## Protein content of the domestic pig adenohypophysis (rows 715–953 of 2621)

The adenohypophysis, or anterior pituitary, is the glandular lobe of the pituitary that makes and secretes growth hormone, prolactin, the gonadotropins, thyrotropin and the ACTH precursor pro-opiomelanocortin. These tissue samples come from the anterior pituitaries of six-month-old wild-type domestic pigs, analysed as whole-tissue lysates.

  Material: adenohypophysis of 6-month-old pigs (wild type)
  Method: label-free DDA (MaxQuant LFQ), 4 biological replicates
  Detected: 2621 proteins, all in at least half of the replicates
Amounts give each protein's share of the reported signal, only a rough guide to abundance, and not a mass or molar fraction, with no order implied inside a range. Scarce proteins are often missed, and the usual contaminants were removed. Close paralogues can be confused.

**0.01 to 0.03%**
  ACYP1 (Acylphosphatase-1)
  ALOX15 (Polyunsaturated fatty acid lipoxygenase ALOX15)
  APEH (Acylamino-acid-releasing enzyme)
  APOE (Apolipoprotein E)
  ARL3 (ADP-ribosylation factor-like protein 3)
  ATP2A2 (Sarcoplasmic/endoplasmic reticulum calcium ATPase 2)
  CD59 (CD59 glycoprotein)
  CKMT1 (Creatine kinase U-type, mitochondrial)
  COX5B (Cytochrome c oxidase subunit 5B, mitochondrial)
  EPHX1 (Epoxide hydrolase 1)
  GPX4 (Phospholipid hydroperoxide glutathione peroxidase)
  HEXB (Beta-hexosaminidase subunit beta)
  IMPA1 (Inositol monophosphatase 1)
  ITIH1 (Inter-alpha-trypsin inhibitor heavy chain H1)
  LDHA (L-lactate dehydrogenase A chain)
  NPG1/NPG2 (Protegrin-1)
  NP_001038000 (26S proteasome non-ATPase regulatory subunit 4)
  NP_001072147 (CD81 antigen)
  NP_001090891 (SPARC-like protein 1 precursor)
  NP_001116561 (complement C4-A precursor)
  NP_001116693 (beta-hexosaminidase subunit alpha precursor)
  NP_001127826 (actin-related protein 2)
  NP_001153064 (cytochrome b5 type B)
  NP_001161887 (non-specific lipid-transfer protein)
  NP_001172062 (ubiquitin-conjugating enzyme E2 L3)
  NP_001177109 (dynein light chain roadblock-type 1)
  NP_001185851 (mitogen-activated protein kinase 1)
  NP_001188310 (adenosylhomocysteinase 2)
  NP_001193269 (cell cycle and apoptosis regulator protein 2)
  NP_001229989 (ras-related protein Rab-10)
  NP_001230149 (lon protease homolog, mitochondrial)
  NP_001230268 (lumican precursor)
  NP_001230336 (thioredoxin-related transmembrane protein 4 precursor)
  NP_001230350 (ATP-dependent (S)-NAD(P)H-hydrate dehydratase isoform 1)
  NP_001230369 (E3 UFM1-protein ligase 1)
  NP_001230377 (eukaryotic translation initiation factor 4H isoform 2)
  NP_001230485 (prohibitin-2)
  NP_001230525 (KH domain-containing, RNA-binding, signal transduction-associated protein 1)
  NP_001230549 (cytoplasmic dynein 1 light intermediate chain 2)
  NP_001230582 (small nuclear ribonucleoprotein Sm D2)
  NP_001230751 (aflatoxin B1 aldehyde reductase member 2)
  NP_001230999 (40S ribosomal protein S11)
  NP_001231132 (amphiphysin)
  NP_001231176 (cleavage and polyadenylation specificity factor subunit 5)
  NP_001231553 (eukaryotic translation initiation factor 3 subunit I)
  NP_001231554 (glutathione synthetase)
  NP_001239141 (pre-mRNA-splicing factor ATP-dependent RNA helicase DHX15)
  NP_001239143 (ADP-ribosylation factor-like protein 8B)
  NP_999159 (dihydrolipoyllysine-residue acetyltransferase component of pyruvate dehydrogenase complex, mitochondrial precursor)
  NP_999203 (neuroendocrine convertase 1 precursor)
  NP_999423 (cAMP-dependent protein kinase type II-alpha regulatory subunit)
  NP_999446 (complement factor H precursor)
  NP_999540 (four and a half LIM domains protein 1)
  OXCT1 (Succinyl-CoA:3-ketoacid coenzyme A transferase 1, mitochondrial)
  RAB5A (Ras-related protein Rab-5A)
  SDHB (Succinate dehydrogenase [ubiquinone] iron-sulfur subunit, mitochondrial)
  SPCS1 (Signal peptidase complex subunit 1)
  TACSTD1 (Epithelial cell adhesion molecule)
  TPT1 (Translationally-controlled tumor protein)
  TTR (Transthyretin)
  VDAC3 (Non-selective voltage-gated ion channel VDAC3)
  XP_001924218 (carbonic anhydrase 1)
  XP_001925192 (endophilin-A1 isoform X1)
  XP_001925670 (shootin-1 isoform X1)
  XP_001927564 (delta-1-pyrroline-5-carboxylate synthase isoform X1)
  XP_001927840 (carbonic anhydrase 2)
  XP_001928080 (mitotic checkpoint protein BUB3 isoform X2)
  XP_001929258 (purine nucleoside phosphorylase isoform X3)
  XP_001929317 (coiled-coil domain-containing protein 6)
  XP_003123362 (lysosomal alpha-mannosidase isoform X2)
  XP_003123385 (phenylalanine--tRNA ligase alpha subunit isoform X2)
  XP_003126481 (N-acylneuraminate cytidylyltransferase)
  XP_003127220 (platelet-activating factor acetylhydrolase IB subunit gamma isoform X1)
  XP_003128969 (protein NOXP20)
  XP_003129968 (40S ribosomal protein S25)
  XP_003130369 (calcyclin-binding protein isoform X1)
  XP_003131380 (116 kDa U5 small nuclear ribonucleoprotein component)
  XP_003131820 (60S ribosomal protein L23a)
  XP_003133256 (serine protease HTRA1)
  XP_003135523 (biglycan isoform X2)
  XP_003355292 (ATP synthase F(0) complex subunit B1, mitochondrial)
  XP_003355612 (serine-threonine kinase receptor-associated protein)
  XP_003356244 (PITH domain-containing protein 1)
  XP_003357724 (cysteine and glycine-rich protein 1)
  XP_003359029 (NADH dehydrogenase)
  XP_003359859 (transportin-1 isoform X2)
  XP_003360255 (proteasome subunit alpha type-2)
  XP_003480935 (receptor expression-enhancing protein 5)
  XP_003481293 (glutaminyl-peptide cyclotransferase)
  XP_003481574 (ADP-ribosylation factor GTPase-activating protein 3 isoform X1)
  XP_003482544 (60S ribosomal protein L27a)
  XP_003483009 (26S proteasome non-ATPase regulatory subunit 12)
  XP_003483303 (tetraspanin-6)
  XP_003483878 (ras-related protein Rab-3C isoform X1)
  XP_005655336 (very long-chain specific acyl-CoA dehydrogenase, mitochondrial isoform X3)
  XP_005656840 (isoleucine--tRNA ligase, mitochondrial)
  XP_005660730 (barrier-to-autointegration factor)
  XP_005661912 (actin-related protein 2/3 complex subunit 1A isoform X1)
  XP_005663867 (thiosulfate sulfurtransferase isoform X2)
  XP_005664048 (nucleosome assembly protein 1-like 1 isoform X1)
  XP_005664212 (twinfilin-1)
  XP_005664555 (cytochrome c oxidase subunit 6B1 isoform X1)
  XP_005671695 (translin isoform X1)
  XP_005672864 (NSFL1 cofactor p47 isoform X1)
  XP_013834206 (ubiquitin-like modifier-activating enzyme 6 isoform X2)
  XP_013834996 (dolichyl-diphosphooligosaccharide--protein glycosyltransferase subunit STT3A isoform X1)
  XP_013838372 (putative phospholipase B-like 2 isoform X2)
  XP_013838560 (small nuclear ribonucleoprotein Sm D3 isoform X1)
  XP_013839887 (isocitrate dehydrogenase)
  XP_013842153 (sorting nexin-2 isoform X2)
  XP_013851113 (calcium-regulated heat-stable protein 1)
  XP_020919326 (tenascin-R isoform X1)
  XP_020919475 (nucleoprotein TPR isoform X1)
  XP_020920924 (ubiquitin-fold modifier 1 isoform X2)
  XP_020921244 (succinate--CoA ligase)
  XP_020921568 (collagen alpha-2(IV) chain)
  XP_020921680 (clathrin light chain A isoform X4)
  XP_020921780 (glyoxylate reductase/hydroxypyruvate reductase)
  XP_020922347 (60S ribosomal protein L38)
  XP_020922470 (microtubule-associated protein tau isoform X13)
  XP_020923425 (mitochondrial 2-oxoglutarate/malate carrier protein isoform X1)
  XP_020924179 (inhibitor of carbonic anhydrase isoform X1)
  XP_020924292 (transformer-2 protein homolog beta isoform X2)
  XP_020924419 (dystroglycan)
  XP_020925129 (signal recognition particle receptor subunit beta)
  XP_020925364 (GMP synthase)
  XP_020926311 (glutamine--tRNA ligase)
  XP_020926787 (surfeit locus protein 4)
  XP_020926968 (mitochondrial import receptor subunit TOM70)
  XP_020927196 (collagen alpha-1(XVIII) chain isoform X8)
  XP_020928764 (bifunctional 3-phosphoadenosine 5-phosphosulfate synthase 2 isoform X3)
  XP_020930028 (AP-1 complex subunit beta-1 isoform X4)
  XP_020930031 (neurofilament medium polypeptide isoform X3)
  XP_020930183 (aspartyl aminopeptidase isoform X1)
  XP_020930230 (erlin-2 isoform X2)
  XP_020930487 (Golgi reassembly-stacking protein 2)
  XP_020931181 (calcium-binding mitochondrial carrier protein Aralar1 isoform X4)
  XP_020931811 (obg-like ATPase 1)
  XP_020932070 (lanC-like protein 1 isoform X2)
  XP_020934876 (3-hydroxyisobutyrate dehydrogenase, mitochondrial)
  XP_020937850 (small nuclear ribonucleoprotein-associated protein N isoform X1)
  XP_020938158 (collagen alpha-2(VI) chain)
  XP_020938314 (src substrate cortactin isoform X2)
  XP_020938415 (coronin-1B)
  XP_020938600 (triokinase/FMN cyclase)
  XP_020938897 (transitional endoplasmic reticulum ATPase isoform X1)
  XP_020939130 (regulator of nonsense transcripts 1 isoform X4)
  XP_020939706 (myeloid-derived growth factor)
  XP_020940620 (leucine--tRNA ligase, cytoplasmic)
  XP_020940899 (rho GTPase-activating protein 1 isoform X2)
  XP_020942003 (general transcription factor II-I isoform X6)
  XP_020942644 (isoleucine--tRNA ligase, cytoplasmic isoform X1)
  XP_020945342 (heterogeneous nuclear ribonucleoprotein Q isoform X3)
  XP_020945400 (pre-B-cell leukemia transcription factor-interacting protein 1)
  XP_020945718 (glutathione S-transferase Mu 1-like isoform X2)
  XP_020946124 (nicotinate phosphoribosyltransferase isoform X1)
  XP_020947463 (nascent polypeptide-associated complex subunit alpha isoform X2)
  XP_020947719 (dynamin-1-like protein isoform X4)
  XP_020948193 (proton myo-inositol cotransporter)
  XP_020949464 (splicing factor 3B subunit 3)
  XP_020949745 (tubulin polymerization-promoting protein family member 3)
  XP_020950075 (heterogeneous nuclear ribonucleoprotein U-like protein 1)
  XP_020950368 (U1 small nuclear ribonucleoprotein 70 kDa)
  XP_020951286 (SH3 domain-binding glutamic acid-rich-like protein 3)
  XP_020951713 (vesicle-associated membrane protein-associated protein A isoform X2)
  XP_020951752 (band 4.1-like protein 3 isoform X8)
  XP_020951864 (cadherin-2)
  XP_020954540 (hepatoma-derived growth factor-related protein 3 isoform X1)
  XP_020955330 (serpin A3-8)
  XP_020955562 (sec1 family domain-containing protein 1 isoform X4)
  XP_020956028 (arfaptin-1 isoform X3)
  XP_020956195 (signal recognition particle subunit SRP72)
  XP_020956298 (lipopolysaccharide-responsive and beige-like anchor protein isoform X2)
  XP_020957268 (heat shock 70 kDa protein 4L)
  XP_020957538 (heterogeneous nuclear ribonucleoprotein D-like isoform X2)
  XP_020958334 (40S ribosomal protein S27-like)

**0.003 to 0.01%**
  ABAT (4-aminobutyrate aminotransferase, mitochondrial)
  COPS6 (COP9 signalosome complex subunit 6)
  DCN (Decorin)
  GBA1 (Lysosomal acid glucosylceramidase)
  GPX1 (Glutathione peroxidase 1)
  IGFBP2 (Insulin-like growth factor-binding protein 2)
  ITIH2 (Inter-alpha-trypsin inhibitor heavy chain H2)
  LIMA1 (LIM domain and actin-binding protein 1)
  NP_001070685 (serine/arginine-rich splicing factor 6)
  NP_001090990 (membrane-associated progesterone receptor component 2)
  NP_001172064 (actin-related protein 2/3 complex subunit 3)
  NP_001231379 (nucleoside diphosphate kinase 3 isoform 2 precursor)
  NP_999471 (peroxisomal multifunctional enzyme type 2)
  RPL11 (Large ribosomal subunit protein uL5)
  SERPINA1 (Alpha-1-antitrypsin)
  XP_001924252 (endoplasmic reticulum metallopeptidase 1 isoform X1)
  XP_001925492 (glycosyltransferase 8 domain-containing protein 1 isoform X1)
  XP_001927740 (interferon-inducible double-stranded RNA-dependent protein kinase activator A)
  XP_003121777 (very-long-chain (3R)-3-hydroxyacyl-CoA dehydratase 3)
  XP_003124081 (histidine--tRNA ligase, cytoplasmic isoform X2)
  XP_003125950 (calponin-3)
  XP_003127984 (plasminogen activator inhibitor 1 RNA-binding protein isoform X1)
  XP_003128592
  XP_003129051 (electron transfer flavoprotein-ubiquinone oxidoreductase, mitochondrial isoform X1)
  XP_003132681 (protein disulfide-isomerase A5)
  XP_003134854 (glycine--tRNA ligase)
  XP_003135070 (renin receptor)
  XP_003355772 (adenine phosphoribosyltransferase isoform X4)
  XP_003357238 (protein phosphatase methylesterase 1)
  XP_005659584 (tropomyosin alpha-1 chain isoform X16)
  XP_005660263 (histidine triad nucleotide-binding protein 2, mitochondrial isoform X2)
  XP_005666247 (protein transport protein Sec23A)
  XP_013833946 (alpha-adducin)
  XP_013852916 (ataxin-10 isoform X1)
  XP_020918455 (neural cell adhesion molecule 1 isoform X4)
  XP_020920317 (ubiquilin-1 isoform X1)
  XP_020922091 (THO complex subunit 4 isoform X2)
  XP_020922164 (lysosomal alpha-glucosidase)
  XP_020923208 (rab effector Noc2 isoform X3)
  XP_020924254 (eukaryotic translation initiation factor 4 gamma 1 isoform X1)
  XP_020925725 (dynamin-like 120 kDa protein, mitochondrial isoform X4)
  XP_020931266 (cytoplasmic FMR1-interacting protein 1)
  XP_020932660 (NAD(P) transhydrogenase, mitochondrial isoform X1)
  XP_020933851 (casein kinase II subunit alpha)
  XP_020934020 (synaptosomal-associated protein 25 isoform X2)
  XP_020934645 (chromobox protein homolog 3 isoform X2)
  XP_020935057 (cold-inducible RNA-binding protein isoform X2)
  XP_020938562 (reticulon-3)
  XP_020939856 (AP-3 complex subunit delta-1 isoform X2)
  XP_020940420 (S-phase kinase-associated protein 1)
  XP_020941364 (SUMO-conjugating enzyme UBC9 isoform X2)
  XP_020943381 (microtubule-associated protein RP/EB family member 3 isoform X1)
  XP_020943958 (prolyl endopeptidase-like isoform X2)
  XP_020944686 (eukaryotic translation initiation factor 3 subunit E)
  XP_020946096 (poly(U)-binding-splicing factor PUF60 isoform X2)
  XP_020949040 (serine/arginine-rich splicing factor 10 isoform X5)
  XP_020949519 (26S proteasome non-ATPase regulatory subunit 7)
  XP_020950862 (protein RER1)
  XP_020952320 (thioredoxin domain-containing protein 12)
  XP_020955329 (serpin A3-8)
  XP_020955928 (aminoacyl tRNA synthase complex-interacting multifunctional protein 1 isoform X1)
  XP_020956533 (C-terminal-binding protein 1 isoform X5)
  XP_020956818 (phospholipid-transporting ATPase IA)